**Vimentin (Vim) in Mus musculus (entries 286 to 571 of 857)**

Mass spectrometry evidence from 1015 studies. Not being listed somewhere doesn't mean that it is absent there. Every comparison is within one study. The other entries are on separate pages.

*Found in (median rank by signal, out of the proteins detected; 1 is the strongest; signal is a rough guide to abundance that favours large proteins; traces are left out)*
  dendritic cells | no. 100 of 560 (1 study)
  brain | no. 310 of 4700 (42 studies, middle half 150 to 420)
  embryo | no. 350 of 5700 (1 study)
  cortical thymic epithelial cells | no. 250 of 2900 (1 study)
  pancreatic islets | no. 360 of 5700 (6 studies, 41 to 1400)
  round spermatids | no. 350 of 5200 (1 study)
  CGR8 cells | no. 380 of 6000 (1 study)
  kidney tubules | no. 390 of 6100 (2 studies, 340 to 430)
  hepatocytes | no. 370 of 5300 (4 studies, 61 to 1100)
  cardiomyocytes | no. 200 of 1600 (4 studies, 73 to 330)
  ventral mesencephalon | no. 200 of 1500 (1 study)
  forebrain | no. 350 of 4700 (2 studies, 61 to 640)
  Hepa 1-6 cells | no. 400 of 6100 (2 studies, 270 to 540)
  heart infarct border zone | no. 280 of 2900 (1 study)
  liver | no. 360 of 4800 (91 studies, middle half 230 to 550)
  lacrimal gland | no. 200 of 1500 (1 study)
  mammary tumor cells | no. 290 of 2800 (2 studies, 31 to 550)
  hippocampus | no. 360 of 4100 (47 studies, middle half 240 to 480)
  prefrontal cortex | no. 420 of 5600 (4 studies, 300 to 4100)
  frontal cortex | no. 430 of 5400 (2 studies, 130 to 720)
  colon epithelium (Mus musculus with Citrobacter rodentium) | no. 470 of 6300 (1 study)
  Purkinje cells | no. 330 of 2600 (1 study)
  hypothalamus | no. 390 of 3600 (10 studies, middle half 180 to 610)
  sperm | no. 420 of 4200 (3 studies, 340 to 710)
  oral lavage | no. 92 of 200 (1 study)
  cerebral cortex | no. 440 of 4400 (16 studies, middle half 270 to 500)
  hippocampal graft (Homo sapiens with Mus musculus) | no. 580 of 7600 (1 study)
  thalamus | no. 480 of 5200 (2 studies, 230 to 730)
  cultured hippocampal neurons | no. 450 of 4400 (1 study)
  colon epithelial cells | no. 480 of 4700 (5 studies, 160 to 1100)
  saliva | no. 360 of 2700 (1 study)
  somatosensory cortex | no. 110 of 250 (1 study)
  midbrain | no. 520 of 5100 (1 study)
  rectus femoris muscle | no. 390 of 2700 (1 study)
  striatum | no. 530 of 4700 (11 studies, middle half 340 to 660)
  medial prefrontal cortex | no. 380 of 2400 (1 study)
  ascites | no. 310 of 1500 (2 studies, 270 to 350)
  dentate gyrus | no. 520 of 3800 (2 studies, 320 to 730)
  intestinal epithelial cells | no. 730 of 7300 (1 study)
  primary hepatocytes | no. 620 of 4900 (2 studies, 490 to 740)
  cecal contents (microbial community with Mus musculus) | no. 380 of 1800 (1 study)
  tear fluid | no. 290 of 1100 (1 study)
  dentate gyrus granule cell layer | no. 620 of 3700 (1 study)
  colonic mucus | no. 420 of 1500 (1 study)
  gastric epithelial cells | no. 750 of 4400 (1 study)
  cerebrospinal fluid | no. 380 of 1100 (7 studies, 160 to 590)
  amniotic fluid | no. 270 of 530 (1 study)
  cortex | no. 690 of 3400 (4 studies, 240 to 1500)
  caudate putamen | no. 460 of 1500 (1 study)
  small intestine epithelium | no. 860 of 4900 (1 study)
  blood plasma | no. 370 of 860 (6 studies, 21 to 780)
  mammary xenograft tumor (Homo sapiens with Mus musculus) | no. 1100 of 8100 (1 study)
  retinal progenitor cells | no. 880 of 4700 (1 study)
  corpus callosum | no. 940 of 5100 (2 studies, 250 to 1600)
  ventral tegmental area | no. 800 of 3200 (1 study)
  reticulocytes | no. 700 of 2500 (1 study)
  oocytes | no. 640 of 2000 (4 studies, 83 to 2400)
  colon absorptive progenitor cells | no. 620 of 1600 (1 study)
  type II pneumocytes | no. 660 of 1600 (1 study)
  forebrain excitatory neurons | no. 1100 of 4700 (1 study)
  MPC3 cells | no. 840 of 2500 (1 study)
  pancreatic cancer organoids | no. 1200 of 5100 (1 study)
  feces (microbial community with Mus musculus) | no. 490 of 750 (1 study)
  colon enterocytes | no. 700 of 1500 (1 study)
  rod photoreceptors | no. 610 of 1100 (1 study)
  Paneth cells (Mus musculus with Salmonella enterica) | no. 1300 of 4600 (1 study)
  motor cortex | no. 890 of 2100 (1 study)
  Paneth cells | no. 1400 of 4600 (1 study)
  morula | no. 1200 of 3300 (1 study)
  hippocampal CA pyramidal cell layer | no. 1400 of 3800 (1 study)
  nucleus accumbens | no. 970 of 1700 (4 studies, 460 to 2000)
  medial forebrain bundle | no. 950 of 1500 (1 study)
  colon crypt stem cells | no. 1000 of 1600 (1 study)
  EpH4 cells | no. 1200 of 1800 (1 study)
  full-grown oocytes | no. 2600 of 4200 (1 study)

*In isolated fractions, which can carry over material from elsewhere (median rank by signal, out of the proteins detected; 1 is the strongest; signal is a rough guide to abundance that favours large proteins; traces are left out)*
  C2C12 cells, nucleus | no. 1 of 5800 (1 study)
  RAW264.7 cells, phagosomes | no. 1 of 2800 (1 study)
  9091 pancreatic cancer cells, culture medium | no. 1 of 2700 (1 study)
  bone marrow-derived dendritic cells, phagosomes | no. 1 of 2300 (1 study)
  neocortex, polysomes | no. 1 of 2000 (1 study)
  small intestinal epithelial cells, membranes | no. 2 of 6400 (1 study)
  early differentiated embryonic stem cells, chromatin | no. 2 of 4200 (1 study)
  hepatic stellate cells, membranes | no. 2 of 3900 (1 study)
  GT1-7 cells, light organelle pellet | no. 2 of 3500 (1 study)
  GT1-7 cells, mitochondria | no. 2 of 3400 (1 study)
  astrocytes, culture medium | no. 2 of 3400 (1 study)
  gonadal white adipocytes, culture medium | no. 4 of 6900 (1 study)
  tail tendon, soluble fraction | no. 3 of 2600 (1 study)
  mesothelial cells, membranes | no. 5 of 6000 (1 study)
  bone marrow-derived macrophages, phagosomes | no. 3 of 2100 (1 study)
  J774 macrophages, light membranes | no. 4 of 3100 (1 study)
  splenic dendritic cells, intracellular compartment | no. 4 of 1500 (1 study)
  embryonic fibroblasts, chromatin gradient fraction 4 | no. 5 of 1900 (1 study)
  prostate dorsolateral lobe, extracellular matrix | no. 4 of 1200 (1 study)
  iKras PDAC cells, OOPS organic phase | no. 6 of 2600 (1 study)
  embryonic fibroblasts, chromatin gradient fraction 5 | no. 3 of 570 (1 study)
  spinal cord, insoluble fraction | no. 8 of 3800 (1 study)
  pluripotent stem cells, chromatin | no. 10 of 5600 (1 study)
  bone marrow, membranes | no. 15 of 8500 (1 study)
  pancreatic cancer cells, culture medium | no. 9 of 2800 (1 study)
  C2C12 myotubes, culture medium | no. 6 of 1200 (1 study)
  lung, nuclear extract | no. 17 of 7400 (1 study)
  Melan-a cells, culture medium | no. 6 of 850 (1 study)
  cytotoxic T cells, culture medium | no. 7 of 1000 (1 study)
  brain endothelial cells, culture medium | no. 10 of 2000 (1 study)
  Matrigel, extracellular matrix | no. 5 of 460 (1 study)
  lung, insoluble fraction | no. 11 of 2000 (1 study)
  Tm1 cells, culture medium | no. 8 of 940 (1 study)
  spleen, integral membranes | no. 13 of 2200 (1 study)
  Neuro-2a cells, insoluble fraction | no. 8 of 800 (1 study)
  pancreas, soluble fraction | no. 18 of 4000 (1 study)
  MC38 cells, culture medium | no. 12 of 1800 (1 study)
  splenic dendritic cells, plasma membrane | no. 11 of 1400 (1 study)
  Neuro-2a cells, soluble fraction | no. 11 of 1300 (1 study)
  cortical cultures, culture medium (Mus musculus with Human alphaherpesvirus 1) | no. 17 of 2600 (1 study)
  cortical cultures, culture medium | no. 17 of 2500 (1 study)
  MH-S cells, extracellular vesicles | no. 23 of 4300 (1 study)
  pancreatic ductal adenocarcinoma cells, integrin adhesion complexes | no. 8 of 420 (1 study)
  brain, RNA-bound proteins (XRNAX) | no. 11 of 670 (1 study)
  T-cell blasts, T-cell immunological synaptosomes | no. 26 of 3300 (1 study)
  tail tendon, high salt/SDS extract | no. 16 of 1100 (1 study)
  fibroblasts, culture medium | no. 22 of 1900 (2 studies, 13 to 30)
  bone marrow, cytoplasm | no. 42 of 7300 (1 study)
  spleen macrophages, culture medium | no. 9 of 280 (1 study)
  4T1 cells, extracellular vesicles | no. 19 of 1100 (1 study)
  3T3-J2 fibroblasts, culture medium | no. 19 of 1100 (1 study)
  cortical neurons, membranes | no. 26 of 1900 (1 study)
  lung, soluble fraction | no. 26 of 1900 (1 study)
  small intestinal epithelial cells, cytosol | no. 42 of 4900 (1 study)
  cancer-associated fibroblasts, culture medium | no. 35 of 3400 (1 study)
  pancreatic cancer cell lines, culture medium | no. 16 of 650 (1 study)
  urinary bladder, integral membranes | no. 27 of 1800 (1 study)
  epiblast stem cells, chromatin | no. 41 of 4000 (1 study)
  SCLC cells, extracellular vesicles | no. 33 of 2300 (1 study)
  embryonic fibroblasts, chromatin gradient fraction 3 | no. 22 of 990 (1 study)
  dermal fibroblasts, extracellular matrix | no. 10 of 180 (2 studies, 3 to 16)
  sciatic nerve, myelin | no. 23 of 1000 (1 study)
  brain microvessels, microvascular fragments | no. 70 of 9100 (1 study)
  bone marrow neutrophils, neutrophil extracellular traps | no. 51 of 4600 (1 study)
  lung, integral membranes | no. 36 of 2200 (1 study)
  lens, membranes | no. 15 of 330 (1 study)
  iKras PDAC cells, RNA-bound proteins (OOPS interface) | no. 39 of 2200 (1 study)
  bone marrow-derived macrophages, culture medium | no. 30 of 1200 (1 study)
  dermal microvascular endothelial cells, extracellular vesicles | no. 53 of 3300 (1 study)
  bone marrow neutrophils, neutrophil extracellular traps (Mus musculus with SFTS virus) | no. 60 of 4200 (1 study)
  lens, cytoskeleton | no. 13 of 200 (1 study)
  embryonic stem cells, mitotic chromosomes | no. 52 of 3100 (1 study)
  retina, membranes | no. 50 of 2600 (2 studies, 16 to 84)
  RAW264.7 cells, culture medium | no. 27 of 680 (1 study)
  dermal fibroblasts, culture medium | no. 24 of 510 (3 studies, 4 to 26)
  frontal cortex, synaptosomes | no. 60 of 3000 (1 study)
  embryonic stem cells, chromatin | no. 65 of 3500 (5 studies, 35 to 360)
  8661 pancreatic cancer cells, culture medium | no. 59 of 2600 (1 study)
  mast cells, secretome | no. 22 of 340 (1 study)
  3T3-L1 adipocytes, lipid droplets | no. 7 of 34 (1 study)
  embryonic fibroblasts, chromatin gradient fraction 2 | no. 54 of 1900 (1 study)
  cerebellum, synaptic membranes | no. 69 of 3000 (1 study)
  embryonic stem cells, nucleus | no. 95 of 4900 (2 studies, 51 to 140)
  reprogrammed hepatocytes, culture medium | no. 56 of 1700 (1 study)
  Renca cells, extracellular vesicles | no. 40 of 840 (1 study)
  heart left ventricle, soluble fraction | no. 88 of 3800 (1 study)
  brown adipocytes, mitochondria | no. 81 of 3200 (1 study)
  brain endothelial cells, extracellular vesicles | no. 100 of 4900 (1 study)
  induced regulatory T cells, cell surface | no. 71 of 2400 (1 study)
  skeletal muscle, insoluble fraction | no. 62 of 1800 (1 study)
  bone marrow-derived macrophages, extracellular vesicles | no. 45 of 830 (1 study)
  mast cell intracellular traps, secretome | no. 33 of 440 (1 study)
  triceps brachii muscle, soluble fraction | no. 42 of 720 (1 study)
  cerebellar neurons, axons | no. 53 of 1100 (1 study)
  liver, extracellular matrix | no. 85 of 2800 (1 study)
  T-cell blasts, exosomes | no. 92 of 3100 (1 study)
  pancreas, peptide fraction (molecular weight cut-off filtrate) | no. 39 of 510 (1 study)
  RAW264.7 cells, extracellular vesicles | no. 54 of 930 (1 study)
  embryonic fibroblasts, cytoplasm | no. 81 of 2000 (1 study)
  kidney, decellularized extracellular matrix | no. 19 of 110 (1 study)
  kidney, nuclear extract | no. 160 of 7200 (1 study)
  mouse embryonic fibroblasts, extracellular vesicles | no. 37 of 380 (1 study)
  retina outer nuclear layer, outer nuclear layer | no. 110 of 3200 (1 study)
  T cells, extracellular vesicles | no. 52 of 620 (1 study)
  embryonic fibroblasts, culture medium | no. 110 of 2300 (2 studies, 27 to 180)
  hepatocytes, culture medium | no. 84 of 1400 (1 study)
  skeletal muscle, integral membranes | no. 77 of 1100 (1 study)
  triceps brachii muscle, myofibrillar fraction | no. 50 of 460 (1 study)
  liver, nucleus | no. 130 of 2800 (1 study)
  heart, membranes | no. 160 of 3800 (2 studies, 100 to 220)
  heart, decellularized extracellular matrix | no. 130 of 2600 (1 study)
  pancreatic cancer cells, cell surface | no. 68 of 590 (1 study)
  bone marrow c-Kit+ cells, culture medium | no. 93 of 1000 (1 study)
  dental epithelium, nucleus | no. 140 of 2000 (1 study)
  pancreatic stellate cells, culture medium | no. 54 of 260 (1 study)
  macrophages, ribosomes | no. 130 of 1400 (1 study)
  liver, decellularized extracellular matrix | no. 41 of 140 (1 study)
  C2C12 cells, cytoplasm | no. 300 of 6900 (1 study)
  cortical neurons, axons | no. 120 of 1100 (1 study)
  skeletal muscle, cytosol | no. 140 of 1500 (1 study)
  liver, nuclear extract | no. 300 of 6500 (1 study)
  primary myoblasts, cytoplasm | no. 230 of 3800 (1 study)
  embryonic fibroblasts, membranes | no. 230 of 3700 (1 study)
  skeletal muscle, myofibrillar fraction | no. 130 of 1100 (1 study)
  embryonic stem cells, nuclear extract | no. 260 of 3800 (1 study)
  intestine, integral membranes | no. 190 of 1900 (1 study)
  gastrocnemius muscle, soluble fraction | no. 290 of 4300 (1 study)
  brown adipose tissue, mitochondria | no. 160 of 1200 (5 studies, 26 to 180)
  RAW264.7 osteoclast-like cells, extracellular vesicles | no. 120 of 610 (1 study)
  hippocampus, cytosol | no. 430 of 7800 (1 study)
  cortical neuron soma, soma | no. 370 of 5800 (1 study)
  keratinocytes, culture medium | no. 91 of 330 (1 study)
  heart, amyloid fibrils | no. 88 of 310 (1 study)
  4T1 cells, microvesicles | no. 110 of 460 (1 study)
  lung, extracellular vesicles | no. 270 of 2600 (1 study)
  MC3T3-E1 cells, matrix vesicles | no. 210 of 1600 (1 study)
  stem cells, chromatin | no. 340 of 4300 (1 study)
  brain, peptide fraction (molecular weight cut-off filtrate) | no. 140 of 630 (1 study)
  primary neurons, culture medium | no. 120 of 470 (1 study)
  cultured cancer cell lines, extracellular vesicles | no. 200 of 1400 (1 study)
  skeletal muscle, soluble fraction | no. 310 of 3100 (1 study)
  C2C12 cells, extracellular vesicles | no. 130 of 540 (1 study)
  embryonic tissues, ribosomes | no. 140 of 570 (1 study)
  dental epithelium, cytoplasm | no. 170 of 790 (1 study)
  hepatic stellate cells, cytosol | no. 340 of 3100 (1 study)
  67NR cells, extracellular vesicles | no. 140 of 510 (1 study)
  MC3T3-E1 osteoblasts, extracellular vesicles | no. 170 of 650 (1 study)
  cerebral cortex, synaptoneurosomes | no. 620 of 8600 (1 study)
  heart, integral membranes | no. 220 of 1100 (1 study)
  hippocampus, FACS-sorted mossy fiber synaptosomes | no. 330 of 2400 (1 study)
  adipocytes, extracellular vesicles | no. 280 of 1800 (1 study)
  heart, mitochondria | no. 260 of 1300 (8 studies, middle half 250 to 290)
  blood serum, VLDL | no. 230 of 960 (1 study)
  liver, cytoplasm | no. 600 of 6600 (1 study)
  B16-F10 cells, extracellular vesicles | no. 290 of 1400 (2 studies, 180 to 400)
  striatum, synaptosomes | no. 670 of 7800 (1 study)
  B16-F1 cells, extracellular vesicles | no. 300 of 1500 (1 study)
  brain, pericentric heterochromatin | no. 440 of 2800 (1 study)
  liver, post-nuclear supernatant | no. 510 of 3800 (1 study)
  brain and spinal cord, myelin | no. 560 of 4400 (1 study)
  B16-F1R2 cells, extracellular vesicles | no. 330 of 1500 (1 study)
  brain, membranes | no. 530 of 3900 (3 studies, 160 to 610)
  embryonic stem cells, acid-extracted histones | no. 300 of 1200 (1 study)
  cytotoxic T cells, extracellular vesicles | no. 350 of 1500 (1 study)
  liver, mitochondria | no. 420 of 2100 (2 studies, 200 to 630)
  retina photoreceptor segments, photoreceptor segments | no. 510 of 3000 (1 study)
  B16-F10 cells, protein aggregates | no. 370 of 1400 (1 study)
  liver, pericentric heterochromatin | no. 490 of 2100 (1 study)
  E0771 LM2 cells, plasma membrane | no. 650 of 3300 (1 study)
  brain, nucleus | no. 660 of 3100 (1 study)
  liver, membranes | no. 700 of 3500 (1 study)
  hippocampus, synaptic membranes | no. 650 of 2900 (1 study)
  primary hepatocytes, culture medium | no. 700 of 2900 (1 study)
  prefrontal cortex, synaptic membranes | no. 870 of 3100 (1 study)
  inferior colliculus, synaptosome-enriched P2 fraction | no. 1100 of 4700 (1 study)
  brain, synaptic vesicles | no. 910 of 3100 (1 study)
  brain, synaptoneurosomes | no. 1100 of 4300 (1 study)
  cerebral cortex, cytosol | no. 1500 of 8200 (1 study)
  hippocampus, synaptosomes | no. 1400 of 6400 (2 studies, 1400 to 1500)
  cerebral cortex, synaptosomes | no. 2000 of 8100 (1 study)

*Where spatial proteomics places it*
  cytosol | RAW264.7 cells
  plasma membrane | liver

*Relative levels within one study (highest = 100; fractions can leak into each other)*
  right atrium 100, left atrium 87, right ventricle 40, left ventricle 30
  podocytes 100, mesangial cells 22, glomerular endothelial cells 10
  spleen 100, lung 97, heart 52, cerebellum 46, down to liver 29
  intestinal smooth muscle 100, intestinal crypt (Paneth cell-enriched) 39, intestinal villus 33
  lung 100, spleen 11, thymus 1
  tendon 100, muscle-tendon junction 27, skeletal muscle 20
  cultured microglia 100, BV-2 cells 86, microglia 3
  cerebellum 100, hippocampus 50, cerebral cortex 37
  gonadal adipose tissue 100, subcutaneous white adipose tissue 95, lung 55, heart 36, down to brain 7
  sciatic nerve 100, paw skin 58, dorsal root ganglion 53, dorsal spinal cord 14
  cerebellum 100, septum 66, olfactory bulb 56, hippocampus 32, down to frontal cortex 24
  retina 100, rod photoreceptors 15, cone photoreceptors 7
  fractions of 4T1 cells: blebbisomes 100, small extracellular vesicles 18, 2800 g pellet 14, motile vesicles 13, down to large extracellular vesicles 12

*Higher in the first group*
  Eif4a1 knockout vs wild type [splenic B cells from Cd23-cre mice activated for 24 h on CD40L-expressing feeder cells with IL-4]: 1.5x (n=3)
  obese vs lean mice, ultracentrifugation-isolated AdEVs [adipocyte-derived extracellular vesicles from epididymal white adipose tissue of male C57BL/6J mice, isolated by ultracentrifugation]: 2.7x (n=4)
  rapamycin vs no rapamycin, both with anti-IgM + anti-CD40 + IL-4 [primary B cells from mouse lymph nodes, activated in culture]: 1.6x (n=3)
  MYCi361 vs untreated, both activated [primary B cells from mouse lymph nodes]: 1.6x (n=3)
  Compound 27 Elovl1 inhibitor (5 days) vs vehicle [cytoplasmic fraction of bone marrow cells from INR leukemic mice co-cultured with bone marrow endothelial cells]: 2x (n=3)
  leukemia with heterozygous mutant IL7R vs control pro/pre-B cells [sorted CD45-intermediate B220-intermediate IgM-negative pro- and pre-B cell precursors from bone marrow of mice]: 1.8x (n=3)
  amyloid plaques of APPPS1-21 mice vs regions of non-transgenic littermates [laser-microdissected brain tissue regions of mice]: 8.1x (n=6)
  tissue adjacent to plaques in APPPS1-21 mice vs regions of non-transgenic littermates [laser-microdissected brain tissue regions of mice]: 3.3x (n=6)
  carbon black (162 µg, day 1) vs vehicle control [bronchoalveolar lavage fluid of mice after intratracheal instillation]: quantified only in carbon black day 1 (n=3)
  LPS (48 h) vs unchallenged, wild type mice [bronchoalveolar lavage fluid of mice]: 3.1x
  LPS (48 h) vs unchallenged, mannose receptor knockout mice [bronchoalveolar lavage fluid of mice]: 4.9x
  unstable plaque vs healthy plaque-free artery [carotid artery and aortic vessel segments of ApoE-/- C57BL/6J mice on a high-fat diet after tandem stenosis surgery]: 1.6x (n=8)
  NAE1 knockout vs wild type [activated CD8+ T cells from mice]: 2.1x (n=4)
  Cstb knockout vs wild type [cerebellar synaptosomes of postnatal day 14 mice]: 1.6x (n=5)
  neonatal vs normal-hearing adult [cochleae of male BALB/c mice vs cochleae of adult male BALB/c mice]: 2x (n=3)
  DSS colitis day 80 vs healthy [decellularized extracellular matrix of colon from mice]: 3.3x (n=5)